Proteins captured in living Staphylococcus aureus USA300 JE2 by a 3 µM photo-affinity probe of L15

Staphylococcus aureus USA300 Lac (JE2) cells were treated with L15-P, a derivative of the antibiotic L15. L15-P carries a photo-crosslinker and a clickable handle; DMSO-treated cells served as the control. After UV irradiation, probe-bound proteins were clicked to biotin, enriched on streptavidin beads and identified. L15 is an alkyl guanidinium antibiotic that overactivates the essential signal peptidase SpsB.

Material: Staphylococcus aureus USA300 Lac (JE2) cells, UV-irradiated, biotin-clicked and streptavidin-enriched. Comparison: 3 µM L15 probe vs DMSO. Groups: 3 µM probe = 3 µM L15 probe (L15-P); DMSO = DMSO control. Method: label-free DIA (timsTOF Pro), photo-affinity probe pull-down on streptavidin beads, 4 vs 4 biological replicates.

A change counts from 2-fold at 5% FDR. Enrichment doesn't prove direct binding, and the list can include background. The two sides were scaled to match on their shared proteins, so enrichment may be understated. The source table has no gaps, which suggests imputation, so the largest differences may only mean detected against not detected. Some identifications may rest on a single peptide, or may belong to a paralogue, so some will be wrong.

Of 1547 proteins tested, 52 were enriched.

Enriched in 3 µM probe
SAUSA300_1519 (GTP cyclohydrolase 1 type 2 homolog) [19-fold, 4/4 agree, q=3e-07]
tenA (Aminopyrimidine aminohydrolase) [16-fold, 4/4 agree, q=2e-05]
mepA (Multidrug export protein MepA) [13-fold, 4/4 agree, q=0.002]
SAUSA300_0393 (DUF1304 domain-containing protein) [11-fold, 4/4 agree, q=0.0001]
SAUSA300_2529 (PhnB-like domain-containing protein) [10-fold, 4/4 agree, q=9e-06]
SAUSA300_2518 (Uncharacterized hydrolase SAUSA300_2518) [8-fold, 4/4 agree, q=0.0003]
SAUSA300_2125 (Iron-sulfur cluster carrier protein) [7.6-fold, 4/4 agree, q=0.0001]
SAUSA300_0313 (Putative nucleoside permease NupC) [7.5-fold, 4/4 agree, q=0.03]
SAUSA300_0987 (Cytochrome D ubiquinol oxidase, subunit II) [7.4-fold, 4/4 agree, q=0.01]
SAUSA300_2272 (Activator of Hsp90 ATPase homologue 1/2-like C-terminal domain-containing protein) [7-fold, 4/4 agree, q=0.01]
oppB (Oligopeptide ABC transporter, permease protein) [6.8-fold, 4/4 agree, q=0.001]
SAUSA300_1084 (YggT family protein) [5.9-fold, 4/4 agree, q=0.02]
SAUSA300_1172 (Peptidase, M16 family) [5.7-fold, 4/4 agree, q=0.01]
SAUSA300_0631 (Putative nucleoside transporter) [5.7-fold, 4/4 agree, q=0.0003]
nupC (Pyrimidine nucleoside transport protein) [5.6-fold, 4/4 agree, q=0.0007]
esaA (Type VII secretion system accessory factor EsaA) [5.2-fold, 4/4 agree, q=0.01]
SAUSA300_0591 (Acetyltransferase, GNAT family) [4.8-fold, 4/4 agree, q=0.02]
pepS (Aminopeptidase PepS) [4.6-fold, 4/4 agree, q=0.0001]
spsB (Signal peptidase I) [4.4-fold, 4/4 agree, q=0.0001]
SAUSA300_2472 (Putative membrane protein) [4.4-fold, 4/4 agree, q=0.003]
mscL (Large-conductance mechanosensitive channel) [4.2-fold, 4/4 agree, q=0.01]
SAUSA300_0443 (YibE/F-like protein) [4.1-fold, 4/4 agree, q=0.003]
pfoR (Perfringolysin O regulator protein) [3.7-fold, 4/4 agree, q=0.001]
SAUSA300_0111 (Uncharacterized protein) [3.7-fold, 4/4 agree, q=0.01]
tig (Trigger factor) [3.6-fold, 4/4 agree, q=0.004]
pdhB (Pyruvate dehydrogenase E1 component, beta subunit) [3.5-fold, 4/4 agree, q=0.01]
SAUSA300_0922 (Membrane protein, TerC family) [3.4-fold, 4/4 agree, q=0.05]
SAUSA300_1324 (Probable queuosine precursor transporter) [3.3-fold, 4/4 agree, q=0.02]
SAUSA300_1899 (Isochorismatase-like domain-containing protein) [3.3-fold, 4/4 agree, q=0.0002]
SAUSA300_0979 (Thiamine ABC transporter permease) [3.1-fold, 4/4 agree, q=0.001]
SAUSA300_2380 (AraC effector-binding domain-containing protein) [3.1-fold, 4/4 agree, q=0.01]
SAUSA300_2316 (Acetyltransferase, GNAT family) [3.1-fold, 4/4 agree, q=0.01]
SAUSA300_0687 (Putative hemolysin) [3.1-fold, 4/4 agree, q=0.004]
SAUSA300_2133 (Transporter gate domain protein) [2.9-fold, 4/4 agree, q=0.01]
pyrR (Bifunctional protein PyrR) [2.8-fold, 4/4 agree, q=0.02]
SAUSA300_1904 (Uncharacterized protein) [2.8-fold, 4/4 agree, q=0.0004]
SAUSA300_0483 (Tetrapyrrole methylase family protein) [2.8-fold, 4/4 agree, q=0.03]
fnbA (Fibronectin-binding protein A) [2.8-fold, 4/4 agree, q=0.02]
SAUSA300_1543 (Heme chaperone HemW) [2.7-fold, 4/4 agree, q=0.01]
lspA (Lipoprotein signal peptidase) [2.5-fold, 4/4 agree, q=0.02]
SAUSA300_0349 (DUF1398 domain-containing protein) [2.4-fold, 4/4 agree, q=0.0009]
ldh1 (L-lactate dehydrogenase 1) [2.3-fold, 4/4 agree, q=0.01]
SAUSA300_1509 (Peptidase, rhomboid family) [2.3-fold, 4/4 agree, q=0.004]
purL (Phosphoribosylformylglycinamidine synthase subunit PurL) [2.2-fold, 4/4 agree, q=0.0003]
mtnN (5'-methylthioadenosine/S-adenosylhomocysteine nucleosidase) [2.2-fold, 4/4 agree, q=0.005]
mntH (Divalent metal cation transporter MntH) [2.2-fold, 4/4 agree, q=0.04]
SAUSA300_1892 (UPF0316 protein SAUSA300_1892) [2.2-fold, 4/4 agree, q=0.008]
rplJ (Large ribosomal subunit protein uL10) [2.1-fold, 4/4 agree, q=0.02]
SAUSA300_1965 (Conserved hypothetical phage protein) [2.1-fold, 4/4 agree, q=0.006]
SAUSA300_1051 (Phosphoesterase) [2.1-fold, 4/4 agree, q=0.01]
SAUSA300_1231 (Gamma-aminobutyrate permease) [2-fold, 4/4 agree, q=0.02]
copB (Probable copper-transporting P-type ATPase B) [2-fold, 4/4 agree, q=0.01]

Many of the enriched proteins are membrane transporters, such as the MepA multidrug exporter, several nucleoside permeases and OppB, which fits a cationic, membrane-active compound. Signal peptidase SpsB and aminopyrimidine aminohydrolase TenA are among the enriched proteins. Photo-crosslinkers also label proteins without specific binding, and excess L15 only partly reduces this enrichment.